## Anionic metabolites and fatty acids in whole mouse brain after saline infusion without irradiation (negative-ion LC-MS)

Whole brains came from unirradiated mice that had received saline infusions as controls in an iron-overload and irradiation study. Tissue was extracted with cold methanol, acetonitrile and water and analysed by reversed-phase LC-MS in negative ion mode. This mode captures organic acids, sugar phosphates, nucleotides and free fatty acids.

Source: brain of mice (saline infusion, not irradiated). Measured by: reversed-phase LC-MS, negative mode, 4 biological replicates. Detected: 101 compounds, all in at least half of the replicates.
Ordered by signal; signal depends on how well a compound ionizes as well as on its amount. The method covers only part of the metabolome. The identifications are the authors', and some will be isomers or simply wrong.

| compound | detected in |
| --- | --- |
| Lactic acid | 4/4 |
| Taurine | 4/4 |
| Phosphate | 4/4 |
| Ascorbic acid | 4/4 |
| Stearic acid | 4/4 |
| Arachidonic acid | 4/4 |
| Malic acid | 4/4 |
| 5-Oxoproline | 4/4 |
| AMP | 4/4 |
| Glucose | 4/4 |
| Citric acid | 4/4 |
| Pyrophosphate | 4/4 |
| Phosphoethanolamine | 4/4 |
| Palmitic acid | 4/4 |
| trans-4-Hydroxyproline | 4/4 |
| Succinic acid | 4/4 |
| FA 18:1 | 4/4 |
| Docosahexaenoic acid | 4/4 |
| Ribose 1-phosphate | 4/4 |
| GMP | 4/4 |
| 5,6-Dihydrothymine | 4/4 |
| ADP | 4/4 |
| Glucose 6-phosphate or Glucose 1-phosphate | 4/4 |
| Pelargonic acid | 4/4 |
| Dehydroascorbic acid | 4/4 |
| Pyruvic acid | 4/4 |
| 2-Hydroxyglutaric acid or Citramalic acid | 4/4 |
| Fumaric acid | 4/4 |
| Adenine | 4/4 |
| IMP | 4/4 |
| Glycerol 3-phosphate | 4/4 |
| N-Acetylneuraminic acid | 4/4 |
| Caprylic acid | 4/4 |
| Uracil | 4/4 |
| Glyceraldehyde 3-phosphate or Dihydroxyacetone phosphate | 4/4 |
| Caproic acid | 4/4 |
| Linoleic acid | 4/4 |
| UDP-N-acetylglucosamine | 4/4 |
| UDP-glucose | 4/4 |
| Heptanoic acid | 4/4 |
| Adenylosuccinic acid | 4/4 |
| Mannitol or Sorbitol | 4/4 |
| 2-Phosphoglyceric acid or 3-Phosphoglyceric acid | 4/4 |
| GDP | 4/4 |
| 2-Oxoglutaric acid | 4/4 |
| Uric acid | 4/4 |
| UMP | 4/4 |
| Homocarnosine | 4/4 |
| Adrenic acid | 4/4 |
| FA 16:1 | 4/4 |
| Myristic acid | 4/4 |
| ATP | 4/4 |
| Capric acid | 4/4 |
| Fructose 1,6-bisphosphate | 4/4 |
| gamma-Glutamylglutamine | 4/4 |
| Arabitol | 4/4 |
| S-Glutathionylcysteine | 4/4 |
| Lauric acid | 4/4 |
| Quinolinic acid | 4/4 |
| Dihomo-gamma-linolenic acid | 4/4 |
| Glutathione disulfide | 4/4 |
| Ribose | 4/4 |
| Sedoheptulose 1-phosphate or Sedoheptulose 7-phosphate | 4/4 |
| gamma-Glutamylalanine | 4/4 |
| UDP | 4/4 |
| EPA | 4/4 |
| CMP-N-acetylneuraminic acid | 4/4 |
| Glucosamine 1-phosphate | 4/4 |
| Cysteinesulfinic acid | 4/4 |
| Thymidine | 4/4 |
| Butyric acid | 4/4 |
| Ornithine | 4/4 |
| Cystathionine | 4/4 |
| Thymine | 4/4 |
| gamma-Oxalocrotonic acid | 4/4 |
| 3-Phosphonooxypyruvic acid | 4/4 |
| 3D-(3,5/4)-Trihydroxycyclohexane-1,2-dione | 4/4 |
| Erythrose 4-phosphate | 4/4 |
| Glycolic acid | 3/4 |
| Allantoin | 4/4 |
| Docosapentaenoic acid | 4/4 |
| gamma-Glutamyltaurine | 4/4 |
| Valeric acid | 4/4 |
| CMP | 4/4 |
| Sphinganine 1-phosphate | 4/4 |
| S1P | 4/4 |
| GTP | 4/4 |
| Anthranilic acid | 4/4 |
| Phosphoenolpyruvic acid | 4/4 |
| Bisphosphoglyceric acid | 4/4 |
| 4-Pyridoxic acid | 4/4 |
| alpha-Linolenic acid | 4/4 |
| Phosphocreatine | 4/4 |
| Rhamnose | 4/4 |
| Argininosuccinic acid | 4/4 |
| cAMP | 4/4 |
| FA 14:1 | 4/4 |
| UTP | 4/4 |
| CDP | 4/4 |
| Stearidonic acid | 4/4 |
| Pyridoxal | 4/4 |

Lactate and taurine dominate, and ascorbate is high, consistent with the brain's large ascorbate store. Arachidonic and docosahexaenoic acids, the polyunsaturated fatty acids typical of neural membranes, are prominent among free fatty acids. AMP far exceeds ATP, which reflects rapid post-mortem ATP breakdown in brain tissue.